RPSA – 40S ribosomal protein SA in Canis lupus [J9JHJ2]

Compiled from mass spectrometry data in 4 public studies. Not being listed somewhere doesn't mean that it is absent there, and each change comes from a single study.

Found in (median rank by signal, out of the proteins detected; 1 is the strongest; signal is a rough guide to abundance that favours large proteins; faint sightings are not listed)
- mammary tumor | rank 140 of 2000 (1 study)
- endothelial colony-forming cells | rank 370 of 7200 (1 study)

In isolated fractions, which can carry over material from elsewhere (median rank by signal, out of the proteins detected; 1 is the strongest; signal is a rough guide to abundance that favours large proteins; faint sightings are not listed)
- cecum, mucus | rank 180 of 2700 (1 study)
- jejunum, mucus | rank 200 of 3500 (1 study)
- duodenum, mucus | rank 210 of 3300 (1 study)
- ileum, mucus | rank 220 of 3100 (1 study)
- distal colon, mucus | rank 270 of 3600 (1 study)
- dog uterine stromal cells, extracellular vesicles | rank 220 of 2200 (1 study)
- proximal colon, mucus | rank 290 of 3200 (1 study)